**si:dkey-16i5.10 Ribosomal L1 domain-containing 1 in Danio rerio**

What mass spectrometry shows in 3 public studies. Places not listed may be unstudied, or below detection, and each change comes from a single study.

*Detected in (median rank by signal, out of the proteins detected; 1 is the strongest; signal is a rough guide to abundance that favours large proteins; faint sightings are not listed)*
  larva  #2200 of 6000 (1 study)
  embryo  #2800 of 7700 (1 study)
  larval trunk  #3400 of 5700 (1 study)